## UNC13A (Unc-13 homolog A) in Sus scrofa

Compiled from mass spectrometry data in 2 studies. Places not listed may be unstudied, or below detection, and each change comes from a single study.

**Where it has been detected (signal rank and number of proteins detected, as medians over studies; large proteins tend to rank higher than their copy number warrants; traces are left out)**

caudate nucleus — rank 1400 of 5100 (1 study)
cerebral cortex — rank 1500 of 4600 (1 study)
jejunum — rank 1500 of 3500 (1 study)